# PTRHD1 (Putative peptidyl-tRNA hydrolase PTRHD1), Bos taurus

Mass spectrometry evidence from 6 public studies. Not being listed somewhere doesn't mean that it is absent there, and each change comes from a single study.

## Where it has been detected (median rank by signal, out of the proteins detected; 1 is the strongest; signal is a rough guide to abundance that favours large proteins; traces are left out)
  4-6 cell embryo; rank 580 of 1600 (1 study)
  8-12 cell embryo; rank 590 of 1600 (1 study)
  embryo; rank 780 of 1700 (1 study)
  blastocyst; rank 1000 of 2200 (2 studies, 700 to 1300)
  sperm; rank 1200 of 2500 (1 study)
  testis; rank 2600 of 4400 (1 study)
  kidney; rank 3200 of 5200 (1 study)